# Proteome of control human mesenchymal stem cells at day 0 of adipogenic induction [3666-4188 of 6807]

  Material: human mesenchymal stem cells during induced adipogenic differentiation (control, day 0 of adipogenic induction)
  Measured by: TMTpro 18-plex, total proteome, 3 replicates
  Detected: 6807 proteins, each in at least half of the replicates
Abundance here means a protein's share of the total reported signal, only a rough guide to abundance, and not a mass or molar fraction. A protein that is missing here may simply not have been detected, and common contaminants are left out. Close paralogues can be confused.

Symbol	Protein	Share (ppm)
AASDHPPT	L-aminoadipate-semialdehyde dehydrogenase-phosphopantetheinyl transferase	54
CABIN1	Calcineurin-binding protein cabin-1	53
DHTKD1	2-oxoadipate dehydrogenase complex component E1	53
AGL	Glycogen debranching enzyme	53
NTPCR	Cancer-related nucleoside-triphosphatase	53
ATOX1	Copper transport protein ATOX1	53
SNRPGP15	Putative small nuclear ribonucleoprotein G-like protein 15	53
CCZ1B	Vacuolar fusion protein CCZ1 homolog B	53
TMEM87B	Transmembrane protein 87B	53
CNOT11	CCR4-NOT transcription complex subunit 11	53
PARL	Presenilin-associated rhomboid-like protein, mitochondrial	53
CASP7	Caspase-7	53
SP140L	Nuclear body protein SP140-like protein	53
SETD1A	Histone-lysine N-methyltransferase SETD1A	53
TTC9C	Tetratricopeptide repeat protein 9C	53
NHSL1	NHS-like protein 1	53
PAM16	Mitochondrial import inner membrane translocase subunit TIM16	53
STRBP	Spermatid perinuclear RNA-binding protein	53
GLT8D1	Glycosyltransferase 8 domain-containing protein 1	53
TRAPPC8	Trafficking protein particle complex subunit 8	53
LACC1	Purine nucleoside phosphorylase LACC1	53
SNX14	Sorting nexin-14	53
HSPA13	Heat shock 70 kDa protein 13	53
EOGT	EGF domain-specific O-linked N-acetylglucosamine transferase	53
TRIM34	E3 ubiquitin-protein ligase TRIM34	53
FRYL	Protein furry homolog-like	53
SEMA4B	Semaphorin-4B	53
PSMF1	Proteasome inhibitor PI31 subunit	53
GNA12	Guanine nucleotide-binding protein subunit alpha-12	53
SPATA20	Spermatogenesis-associated protein 20	53
RAPGEF6	Rap guanine nucleotide exchange factor 6	53
URB2	Unhealthy ribosome biogenesis protein 2 homolog	53
H3-7	Histone H3-7	53
ICE1	Little elongation complex subunit 1	53
UAP1L1	UDP-N-acetylhexosamine pyrophosphorylase-like protein 1	53
NME3	Nucleoside diphosphate kinase 3	53
COPS5	COP9 signalosome complex subunit 5	53
CNPY4	Protein canopy homolog 4	52
TNPO2	Transportin-2	52
SEPTIN6	Septin-6	52
SUDS3	Sin3 histone deacetylase corepressor complex component SDS3	52
WDR4	tRNA (guanine-N(7)-)-methyltransferase non-catalytic subunit WDR4	52
SLC4A1AP	Kanadaptin	52
AKAP1	A-kinase anchor protein 1, mitochondrial	52
CHMP6	Charged multivesicular body protein 6	52
PRKACB	cAMP-dependent protein kinase catalytic subunit beta	52
DRAP1	Dr1-associated corepressor	52
DRG2	Developmentally-regulated GTP-binding protein 2	52
ETF1	Eukaryotic peptide chain release factor subunit 1	52
RMC1	Regulator of MON1-CCZ1 complex	52
WDR81	WD repeat-containing protein 81	52
CD2AP	CD2-associated protein	52
DNAJB5	DnaJ homolog subfamily B member 5	52
GTF2F2	General transcription factor IIF subunit 2	52
MRPL30	Large ribosomal subunit protein uL30m	52
APAF1	Apoptotic protease-activating factor 1	52
SPAST	Spastin	52
ZNF512	Zinc finger protein 512	52
RABGGTA	Geranylgeranyl transferase type-2 subunit alpha	52
PIGO	GPI ethanolamine phosphate transferase 3, catalytic subunit	52
THOC7	THO complex subunit 7	52
PLCD1	1-phosphatidylinositol 4,5-bisphosphate phosphodiesterase delta-1	52
STXBP2	Syntaxin-binding protein 2	52
LIG1	DNA ligase 1	52
ANKRD35	Ankyrin repeat domain-containing protein 35	52
HMGCR	3-hydroxy-3-methylglutaryl-coenzyme A reductase	52
MED22	Mediator of RNA polymerase II transcription subunit 22	52
EPB41L5	Band 4.1-like protein 5	52
GTF2E2	Transcription initiation factor IIE subunit beta	52
GLIPR1	Glioma pathogenesis-related protein 1	52
UBAP1	Ubiquitin-associated protein 1	52
CNOT7	CCR4-NOT transcription complex subunit 7	52
CASP3	Caspase-3	52
TGFBRAP1	Transforming growth factor-beta receptor-associated protein 1	51
MVB12A	Multivesicular body subunit 12A	51
COMMD8	COMM domain-containing protein 8	51
REST	RE1-silencing transcription factor	51
PPP2R2A	Serine/threonine-protein phosphatase 2A 55 kDa regulatory subunit B alpha isoform	51
SRA1	Steroid receptor RNA activator 1	51
TRIM8	E3 ubiquitin-protein ligase TRIM8	51
ARFGAP2	ADP-ribosylation factor GTPase-activating protein 2	51
IFI30	Gamma-interferon-inducible lysosomal thiol reductase	51
GUF1	Translation factor GUF1, mitochondrial	51
TRAM2	Translocating chain-associated membrane protein 2	51
MACO1	Macoilin	51
CBX5	Chromobox protein homolog 5	51
H1-3	Histone H1.3	51
APOBEC3G	DNA dC->dU-editing enzyme APOBEC-3G	51
PIGS	GPI-anchor transamidase component PIGS	51
EFEMP1	EGF-containing fibulin-like extracellular matrix protein 1	51
STX16	Syntaxin-16	51
ST7	Suppressor of tumorigenicity 7 protein	51
OBI1	ORC ubiquitin ligase 1	51
TOR1A	Torsin-1A	51
PRCP	Lysosomal Pro-X carboxypeptidase	51
SIRT1	NAD-dependent protein deacetylase sirtuin-1	51
MCRIP1	Mapk-regulated corepressor-interacting protein 1	51
RNASEH2B	Ribonuclease H2 subunit B	51
TM2D3	TM2 domain-containing protein 3	51
KIAA0319L	Dyslexia-associated protein KIAA0319-like protein	51
VPS72	Vacuolar protein sorting-associated protein 72 homolog	51
MTERF3	Transcription termination factor 3, mitochondrial	51
ATP6AP1	V-type proton ATPase subunit S1	51
ASB1	Ankyrin repeat and SOCS box protein 1	51
RPP25	Ribonuclease P protein subunit p25	51
CYC1	Cytochrome c1, heme protein, mitochondrial	51
VPS52	Vacuolar protein sorting-associated protein 52 homolog	51
GMPPB	Mannose-1-phosphate guanylyltransferase catalytic subunit beta	51
NSMCE2	E3 SUMO-protein ligase NSE2	51
CGAS	Cyclic GMP-AMP synthase	51
SMARCAL1	SWI/SNF-related matrix-associated actin-dependent regulator of chromatin subfamily A-like protein 1	51
NSUN5P2	Putative methyltransferase NSUN5C	51
RAB3A	Ras-related protein Rab-3A	51
TANC2	Protein TANC2	51
CRLF1	Cytokine receptor-like factor 1	51
NCBP2	Nuclear cap-binding protein subunit 2	50
KIFBP	KIF-binding protein	50
ASXL2	Putative Polycomb group protein ASXL2	50
ATG16L1	Autophagy-related protein 16-1	50
ACBD3	Golgi resident protein GCP60	50
RCOR3	REST corepressor 3	50
CHD7	Chromodomain-helicase-DNA-binding protein 7	50
SMAP2	Stromal membrane-associated protein 2	50
GNAI1	Guanine nucleotide-binding protein G(i) subunit alpha-1	50
SGCE	Epsilon-sarcoglycan	50
DIAPH2	Protein diaphanous homolog 2	50
CWC27	Spliceosome-associated protein CWC27 homolog	50
NUDCD3	NudC domain-containing protein 3	50
INCENP	Inner centromere protein	50
WNT5B	Protein Wnt-5b	50
NAGLU	Alpha-N-acetylglucosaminidase	50
CAMKK2	Calcium/calmodulin-dependent protein kinase kinase 2	50
RBM27	RNA-binding protein 27	50
TENT5A	Terminal nucleotidyltransferase 5A	50
ABCC10	ATP-binding cassette sub-family C member 10	50
SP1	Transcription factor Sp1	50
CHD9	Chromodomain-helicase-DNA-binding protein 9	50
COPS7A	COP9 signalosome complex subunit 7a	50
TMEM132A	Transmembrane protein 132A	50
RERE	Arginine-glutamic acid dipeptide repeats protein	50
METTL9	Protein-L-histidine N-pros-methyltransferase	50
ALKBH5	RNA demethylase ALKBH5	50
WDR13	WD repeat-containing protein 13	50
ASCC2	Activating signal cointegrator 1 complex subunit 2	50
APOL3	Apolipoprotein L3	50
NHERF1	Na(+)/H(+) exchange regulatory cofactor NHE-RF1	49
BRD3	Bromodomain-containing protein 3	49
AP1S1	AP-1 complex subunit sigma-1A	49
ENGASE	Cytosolic endo-beta-N-acetylglucosaminidase	49
AMOTL1	Angiomotin-like protein 1	49
RPS6KA4	Ribosomal protein S6 kinase alpha-4	49
USP32	Ubiquitin carboxyl-terminal hydrolase 32	49
HPCAL1	Hippocalcin-like protein 1	49
MICOS13	MICOS complex subunit MIC13	49
DOCK4	Dedicator of cytokinesis protein 4	49
MYH16	Putative uncharacterized protein MYH16	49
UBE3C	Ubiquitin-protein ligase E3C	49
SPG11	Spatacsin	49
UBA5	Ubiquitin-like modifier-activating enzyme 5	49
TRABD	TraB domain-containing protein	49
PHLDA1	Pleckstrin homology-like domain family A member 1	49
NBR1	Next to BRCA1 gene 1 protein	49
USP47	Ubiquitin carboxyl-terminal hydrolase 47	49
SLC2A10	Solute carrier family 2, facilitated glucose transporter member 10	49
CHD6	Chromodomain-helicase-DNA-binding protein 6	49
PEDS1	Plasmanylethanolamine desaturase 1	49
RNF113A	E3 ubiquitin-protein ligase RNF113A	49
KLHL7	Kelch-like protein 7	49
AP5Z1	AP-5 complex subunit zeta-1	49
YIF1B	Protein YIF1B	49
KGD4	Alpha-ketoglutarate dehydrogenase component 4	49
FKRP	Ribitol 5-phosphate transferase FKRP	49
SGF29	SAGA-associated factor 29	49
SUGP1	SURP and G-patch domain-containing protein 1	49
ANGPTL2	Angiopoietin-related protein 2	49
RIPOR1	Rho family-interacting cell polarization regulator 1	49
WDR82	WD repeat-containing protein 82	49
DPY19L3	Protein C-mannosyl-transferase DPY19L3	49
LPCAT2	Lysophosphatidylcholine acyltransferase 2	49
EPPK1	Epiplakin	49
ANO10	Anoctamin-10	49
EVI5	Ecotropic viral integration site 5 protein homolog	49
ZNF148	Zinc finger protein 148	49
GFUS	GDP-L-fucose synthase	49
PTMA	Prothymosin alpha	49
ANKRD28	Serine/threonine-protein phosphatase 6 regulatory ankyrin repeat subunit A	49
WWC3	Protein WWC3	49
ACY1	Aminoacylase-1	48
MRPS23	Small ribosomal subunit protein mS23	48
VPS13D	Intermembrane lipid transfer protein VPS13D	48
SYNJ2BP	Synaptojanin-2-binding protein	48
AXL	Tyrosine-protein kinase receptor UFO	48
SMPD4	Sphingomyelin phosphodiesterase 4	48
GRAMD2B	GRAM domain-containing protein 2B	48
PCYOX1L	Prenylcysteine oxidase 1-like	48
RSPRY1	RING finger and SPRY domain-containing protein 1	48
SORBS3	Vinexin	48
PLD1	Phospholipase D1	48
MTX2	Metaxin-2	48
ANTXR1	Anthrax toxin receptor 1	48
NOL9	Polynucleotide 5'-hydroxyl-kinase NOL9	48
RBMS2	RNA-binding motif, single-stranded-interacting protein 2	48
TAPBPL	Tapasin-related protein	48
B4GALT1	Beta-1,4-galactosyltransferase 1	48
DLGAP5	Disks large-associated protein 5	48
HECTD4	Probable E3 ubiquitin-protein ligase HECTD4	48
CIBAR1	CBY1-interacting BAR domain-containing protein 1	48
SENP1	Sentrin-specific protease 1	48
CRELD1	Protein disulfide isomerase CRELD1	48
RPF1	Ribosome production factor 1	48
LAMTOR5	Ragulator complex protein LAMTOR5	48
COQ5	2-methoxy-6-polyprenyl-1,4-benzoquinol methylase, mitochondrial	48
URI1	Unconventional prefoldin RPB5 interactor 1	48
MTSS2	Protein MTSS 2	48
MACROD1	ADP-ribose glycohydrolase MACROD1	48
ABL1	Tyrosine-protein kinase ABL1	48
TASOR2	Protein TASOR 2	48
SDF2L1	Stromal cell-derived factor 2-like protein 1	48
H2BC5	Histone H2B type 1-D	48
BPNT1	3'(2'),5'-bisphosphate nucleotidase 1	48
TSHZ3	Teashirt homolog 3	48
ELMO2	Engulfment and cell motility protein 2	48
NGDN	Neuroguidin	48
DCAF1	DDB1- and CUL4-associated factor 1	48
HEATR3	HEAT repeat-containing protein 3	48
MAP2K2	Dual specificity mitogen-activated protein kinase kinase 2	48
SUMO2	Small ubiquitin-related modifier 2	48
CWF19L1	CWF19-like protein 1	48
ANP32E	Acidic leucine-rich nuclear phosphoprotein 32 family member E	47
NFX1	Transcriptional repressor NF-X1	47
STRIP1	Striatin-interacting protein 1	47
ASAP2	Arf-GAP with SH3 domain, ANK repeat and PH domain-containing protein 2	47
DPP7	Dipeptidyl peptidase 2	47
ABRAXAS2	BRISC complex subunit Abraxas 2	47
TMT1A	Thiol S-methyltransferase TMT1A	47
MRPL14	Large ribosomal subunit protein uL14m	47
CDCA8	Borealin	47
GBA1	Lysosomal acid glucosylceramidase	47
GNA11	Guanine nucleotide-binding protein subunit alpha-11	47
SMURF2	E3 ubiquitin-protein ligase SMURF2	47
SMARCB1	SWI/SNF-related matrix-associated actin-dependent regulator of chromatin subfamily B member 1	47
GSDMD	Gasdermin-D	47
CTR9	RNA polymerase-associated protein CTR9 homolog	47
MED15	Mediator of RNA polymerase II transcription subunit 15	47
TTC3	E3 ubiquitin-protein ligase TTC3	47
RFX5	DNA-binding protein RFX5	47
WBP4	WW domain-binding protein 4	47
RPP30	Ribonuclease P protein subunit p30	47
PALS2	Protein PALS2	47
LONP2	Lon protease homolog 2, peroxisomal	47
DDB2	DNA damage-binding protein 2	47
SH2D4A	SH2 domain-containing protein 4A	47
CCN2	CCN family member 2	47
SPRY4	Protein sprouty homolog 4	47
SEPHS1	Selenide, water dikinase 1	47
RALYL	RNA-binding Raly-like protein	47
CCNT1	Cyclin-T1	47
RUSF1	RUS family member 1	47
WAC	WW domain-containing adapter protein with coiled-coil	47
EIPR1	EARP and GARP complex-interacting protein 1	47
EXOC5	Exocyst complex component 5	47
RASA1	Ras GTPase-activating protein 1	47
KDM2A	Lysine-specific demethylase 2A	47
PGK2	Phosphoglycerate kinase 2	47
PSMG1	Proteasome assembly chaperone 1	47
TSR2	Pre-rRNA-processing protein TSR2 homolog	47
GLB1	Beta-galactosidase	47
PKN2	Serine/threonine-protein kinase N2	47
LENG8	Leukocyte receptor cluster member 8	47
SBF2	Myotubularin-related protein 13	47
PLEKHB2	Pleckstrin homology domain-containing family B member 2	47
PROCR	Endothelial protein C receptor	47
PAFAH1B1	Platelet-activating factor acetylhydrolase IB subunit beta	47
BMPER	BMP-binding endothelial regulator protein	47
C9orf78	Splicing factor C9orf78	47
TENT4B	Terminal nucleotidyltransferase 4B	46
EEF1E1	Eukaryotic translation elongation factor 1 epsilon-1	46
SPCS3	Signal peptidase complex subunit 3	46
ATL2	Atlastin-2	46
RIPK4	Receptor-interacting serine/threonine-protein kinase 4	46
TSN	Translin	46
FAM32A	Protein FAM32A	46
MICA	MHC class I polypeptide-related sequence A	46
FAM3A	Protein FAM3A	46
SNX8	Sorting nexin-8	46
QDPR	Dihydropteridine reductase	46
DNAH9	Dynein axonemal heavy chain 9	46
TRIM26	Tripartite motif-containing protein 26	46
SRPX2	Sushi repeat-containing protein SRPX2	46
CDK5RAP1	Mitochondrial tRNA methylthiotransferase CDK5RAP1	46
ARFRP1	ADP-ribosylation factor-related protein 1	46
AGAP3	Arf-GAP with GTPase, ANK repeat and PH domain-containing protein 3	46
NUDT19	Acyl-coenzyme A diphosphatase NUDT19	46
TSPO	Translocator protein	46
MRPL42	Large ribosomal subunit protein mL42	46
ABT1	Activator of basal transcription 1	46
PRCC	Proline-rich protein PRCC	46
FPGS	Folylpolyglutamate synthase, mitochondrial	46
CERS2	Ceramide synthase 2	46
GPC1	Glypican-1	46
RAB6C	Ras-related protein Rab-6C	46
CNOT10	CCR4-NOT transcription complex subunit 10	46
RALGPS2	Ras-specific guanine nucleotide-releasing factor RalGPS2	46
C2orf49	Ashwin	46
ANTXR2	Anthrax toxin receptor 2	46
ATPAF1	ATP synthase mitochondrial F1 complex assembly factor 1	46
INTS6	Integrator complex subunit 6	46
CASP4	Caspase-4	46
UCK2	Uridine-cytidine kinase 2	46
ARHGEF11	Rho guanine nucleotide exchange factor 11	46
ATP10A	Phospholipid-transporting ATPase VA	46
PI4K2A	Phosphatidylinositol 4-kinase type 2-alpha	46
CTCF	Transcriptional repressor CTCF	46
HACD2	Very-long-chain (3R)-3-hydroxyacyl-CoA dehydratase 2	46
DENND1A	DENN domain-containing protein 1A	46
NRBF2	Nuclear receptor-binding factor 2	46
TM9SF1	Transmembrane 9 superfamily member 1	46
STX17	Syntaxin-17	46
BCAT1	Branched-chain-amino-acid aminotransferase, cytosolic	46
KDM5C	Lysine-specific demethylase 5C	46
MARK3	MAP/microtubule affinity-regulating kinase 3	46
POLD1	DNA polymerase delta catalytic subunit	46
SLC39A14	Metal cation symporter ZIP14	46
DMXL2	DmX-like protein 2	45
RRAD	GTP-binding protein RAD	45
PANK4	4'-phosphopantetheine phosphatase	45
NIN	Ninein	45
ITCH	E3 ubiquitin-protein ligase Itchy homolog	45
CKAP2	Cytoskeleton-associated protein 2	45
IDUA	Alpha-L-iduronidase	45
PCNT	Pericentrin	45
GON4L	GON-4-like protein	45
ELMOD2	ELMO domain-containing protein 2	45
ZNF462	Zinc finger protein 462	45
B4GAT1	Beta-1,4-glucuronyltransferase 1	45
SEC11C	Signal peptidase complex catalytic subunit SEC11C	45
TTC7B	Tetratricopeptide repeat protein 7B	45
CIAO1	Probable cytosolic iron-sulfur protein assembly protein CIAO1	45
MCAT	Malonyl-CoA-acyl carrier protein transacylase, mitochondrial	45
PSMG4	Proteasome assembly chaperone 4	45
WDR5	WD repeat-containing protein 5	45
TMEM126A	Transmembrane protein 126A	45
TANK	TRAF family member-associated NF-kappa-B activator	45
ARL6IP6	ADP-ribosylation factor-like protein 6-interacting protein 6	45
FDX1	Adrenodoxin, mitochondrial	45
ISG20L2	Interferon-stimulated 20 kDa exonuclease-like 2	45
COX7A2	Cytochrome c oxidase subunit 7A2, mitochondrial	45
REV1	DNA repair protein REV1	45
SLC12A9	Solute carrier family 12 member 9	45
GPR107	Protein GPR107	45
STEAP1B	STEAP family member 1B	45
CCNT2	Cyclin-T2	45
TWNK	Twinkle mtDNA helicase	45
PIP4P1	Type 1 phosphatidylinositol 4,5-bisphosphate 4-phosphatase	45
TRAPPC11	Trafficking protein particle complex subunit 11	45
STK38	Serine/threonine-protein kinase 38	45
PAXBP1	PAX3- and PAX7-binding protein 1	45
CDC42EP2	Cdc42 effector protein 2	45
FDX2	Ferredoxin-2, mitochondrial	45
PRICKLE2	Prickle-like protein 2	45
GGT7	Glutathione hydrolase 7	45
ENO3	Beta-enolase	45
RHOT1	Mitochondrial Rho GTPase 1	44
SYNPO	Synaptopodin	44
OTUD6B	Deubiquitinase OTUD6B	44
UBE3A	Ubiquitin-protein ligase E3A	44
GPKOW	G-patch domain and KOW motifs-containing protein	44
METTL13	eEF1A lysine and N-terminal methyltransferase	44
MCRS1	Microspherule protein 1	44
FAM114A2	Protein FAM114A2	44
MYO1F	Unconventional myosin-If	44
TRIM13	E3 ubiquitin-protein ligase TRIM13	44
B3GNT9	UDP-GlcNAc:betaGal beta-1,3-N-acetylglucosaminyltransferase 9	44
CMC2	COX assembly mitochondrial protein 2 homolog	44
PLEKHA4	Pleckstrin homology domain-containing family A member 4	44
ATN1	Atrophin-1	44
IRF2	Interferon regulatory factor 2	44
HELZ	Probable helicase with zinc finger domain	44
ARHGAP24	Rho GTPase-activating protein 24	44
ARL2	ADP-ribosylation factor-like protein 2	44
C1orf174	UPF0688 protein C1orf174	44
MT-CO2	Cytochrome c oxidase subunit 2	44
HEMK2	Methyltransferase HEMK2	44
GMPR2	GMP reductase 2	44
NCK1	SH2/SH3 adapter protein NCK1	44
CLASP2	CLIP-associating protein 2	44
GALNT6	Polypeptide N-acetylgalactosaminyltransferase 6	44
DENND6A	Protein DENND6A	44
TXNDC11	Thioredoxin domain-containing protein 11	44
SETDB1	Histone-lysine N-methyltransferase SETDB1	44
HSPA12A	Heat shock 70 kDa protein 12A	44
ARAF	Serine/threonine-protein kinase A-Raf	44
CBX8	Chromobox protein homolog 8	44
ARSA	Arylsulfatase A	44
USP4	Ubiquitin carboxyl-terminal hydrolase 4	44
SMC6	Structural maintenance of chromosomes protein 6	44
LRRC32	Transforming growth factor beta activator LRRC32	44
MMS19	MMS19 nucleotide excision repair protein homolog	44
YEATS2	YEATS domain-containing protein 2	44
PLIN2	Perilipin-2	44
DUT	Deoxyuridine 5'-triphosphate nucleotidohydrolase, mitochondrial	44
DNM1	Dynamin-1	44
KCTD5	BTB/POZ domain-containing protein KCTD5	44
CLK3	Dual specificity protein kinase CLK3	44
DICER1	Endoribonuclease Dicer	43
ITM2B	Integral membrane protein 2B	43
NECAP2	Adaptin ear-binding coat-associated protein 2	43
CCDC117	Coiled-coil domain-containing protein 117	43
SLC2A6	Solute carrier family 2, facilitated glucose transporter member 6	43
RBBP7	Histone-binding protein RBBP7	43
VPS33B	Vacuolar protein sorting-associated protein 33B	43
AGPAT5	1-acyl-sn-glycerol-3-phosphate acyltransferase epsilon	43
PHF1	PHD finger protein 1	43
MEN1	Menin	43
PAPPA	Pappalysin-1	43
ZNRD2	Protein ZNRD2	43
QSOX2	Sulfhydryl oxidase 2	43
FN3KRP	Ketosamine-3-kinase	43
WIPF1	WAS/WASL-interacting protein family member 1	43
SPAG7	Sperm-associated antigen 7	43
AOX1	Aldehyde oxidase	43
FTL	Ferritin light chain	43
NISCH	Nischarin	43
NRF1	Nuclear respiratory factor 1	43
RPE	Ribulose-phosphate 3-epimerase	43
TKFC	Triokinase/FMN cyclase	43
CUX1	Protein CASP	43
ARFIP1	Arfaptin-1	43
PNPO	Pyridoxine-5'-phosphate oxidase	43
OSBPL11	Oxysterol-binding protein-related protein 11	43
DDA1	DET1- and DDB1-associated protein 1	43
FXR2	RNA-binding protein FXR2	43
PEG10	Retrotransposon-derived protein PEG10	43
SH3GLB2	Endophilin-B2	43
STX8	Syntaxin-8	43
VPS26B	Vacuolar protein sorting-associated protein 26B	43
SELENON	Selenoprotein N	43
COG2	Conserved oligomeric Golgi complex subunit 2	43
CDC16	Cell division cycle protein 16 homolog	43
CEP89	Centrosomal protein of 89 kDa	43
GNB1L	Guanine nucleotide-binding protein subunit beta-like protein 1	43
SYNJ2	Synaptojanin-2	43
PDCD6	Programmed cell death protein 6	43
UBR1	E3 ubiquitin-protein ligase UBR1	43
EVC	EvC complex member EVC	43
PPP2R5E	Serine/threonine-protein phosphatase 2A 56 kDa regulatory subunit epsilon isoform	43
SMARCD1	SWI/SNF-related matrix-associated actin-dependent regulator of chromatin subfamily D member 1	43
LRCH1	Leucine-rich repeat and calponin homology domain-containing protein 1	43
TNFRSF12A	Tumor necrosis factor receptor superfamily member 12A	43
RBM3	RNA-binding protein 3	43
RPIA	Ribose-5-phosphate isomerase	43
NDUFB6	NADH dehydrogenase [ubiquinone] 1 beta subcomplex subunit 6	43
CDH11	Cadherin-11	43
CDKN1A	Cyclin-dependent kinase inhibitor 1	43
DAGLB	Diacylglycerol lipase-beta	43
OXLD1	Oxidoreductase-like domain-containing protein 1	43
KANSL1	KAT8 regulatory NSL complex subunit 1	43
WDR59	GATOR2 complex protein WDR59	43
RAB11FIP1	Rab11 family-interacting protein 1	43
LCLAT1	Lysocardiolipin acyltransferase 1	43
USP18	Ubl carboxyl-terminal hydrolase 18	42
TBCE	Tubulin-specific chaperone E	42
TENT2	Poly(A) RNA polymerase GLD2	42
BRD2	Bromodomain-containing protein 2	42
AVEN	Cell death regulator Aven	42
SMG9	Nonsense-mediated mRNA decay factor SMG9	42
PPP1R14B	Protein phosphatase 1 regulatory subunit 14B	42
ZDHHC17	Palmitoyltransferase ZDHHC17	42
NDST1	Bifunctional heparan sulfate N-deacetylase/N-sulfotransferase 1	42
UXT	Protein UXT	42
SDC4	Syndecan-4	42
GNPTG	N-acetylglucosamine-1-phosphotransferase subunit gamma	42
SECISBP2	Selenocysteine insertion sequence-binding protein 2	42
INTS8	Integrator complex subunit 8	42
RFC3	Replication factor C subunit 3	42
IRAK2	Interleukin-1 receptor-associated kinase-like 2	42
EBP	3-beta-hydroxysteroid-Delta(8),Delta(7)-isomerase	42
TMEM62	Transmembrane protein 62	42
USP28	Ubiquitin carboxyl-terminal hydrolase 28	42
RGS17	Regulator of G-protein signaling 17	42
NTMT1	N-terminal Xaa-Pro-Lys N-methyltransferase 1	42
SLC17A5	Sialin	42
NRAS	GTPase NRas	42
KAT2A	Histone acetyltransferase KAT2A	42
WDR35	WD repeat-containing protein 35	42
TFB2M	Dimethyladenosine transferase 2, mitochondrial	42
MNAT1	CDK-activating kinase assembly factor MAT1	42
SPTB	Spectrin beta chain, erythrocytic	42
PPIP5K2	Inositol hexakisphosphate and diphosphoinositol-pentakisphosphate kinase 2	42
TOMM6	Mitochondrial import receptor subunit TOM6 homolog	42
GNL1	Guanine nucleotide-binding protein-like 1	42
PRG4	Proteoglycan 4	42
GALNT5	Polypeptide N-acetylgalactosaminyltransferase 5	42
RPA3	Replication protein A 14 kDa subunit	42
PIGU	GPI-anchor transamidase component PIGU	42
NCDN	Neurochondrin	42
DLG1	Disks large homolog 1	42
TLK2	Serine/threonine-protein kinase tousled-like 2	42
MECR	Enoyl-[acyl-carrier-protein] reductase, mitochondrial	42
WDR48	WD repeat-containing protein 48	42
TXNDC9	Thioredoxin domain-containing protein 9	42
FBXO28	F-box only protein 28	42
PGM2L1	Glucose 1,6-bisphosphate synthase	42
SLFN11	Schlafen family member 11	42
HSF1	Heat shock factor protein 1	42
PJA1	E3 ubiquitin-protein ligase Praja-1	42
CNST	Consortin	42
KLF16	Krueppel-like factor 16	42
TBC1D15	TBC1 domain family member 15	41
PRPF38B	Pre-mRNA-splicing factor 38B	41
DDX51	ATP-dependent RNA helicase DDX51	41
NDUFA4	Cytochrome c oxidase subunit NDUFA4	41
SERP1	Stress-associated endoplasmic reticulum protein 1	41
TMA7	Translation machinery-associated protein 7	41
USP24	Ubiquitin carboxyl-terminal hydrolase 24	41
TRMT112	Multifunctional methyltransferase subunit TRM112-like protein	41
STING1	Stimulator of interferon genes protein	41
CHMP7	Charged multivesicular body protein 7	41
PLSCR1	Phospholipid scramblase 1	41
VAC14	Protein VAC14 homolog	41
POLR1D	DNA-directed RNA polymerases I and III subunit RPAC2	41
DEGS1	Sphingolipid delta(4)-desaturase DES1	41
INTS11	Integrator complex subunit 11	41